**dnah9 – Dynein axonemal heavy chain 17 in Danio rerio**

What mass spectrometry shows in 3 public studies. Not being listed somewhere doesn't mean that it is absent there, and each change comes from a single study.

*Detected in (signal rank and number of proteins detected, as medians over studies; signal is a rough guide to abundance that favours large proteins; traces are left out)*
sperm	rank 91 of 4700 (1 study)
heart atrium	rank 140 of 830 (1 study)
testis	rank 350 of 1100 (1 study)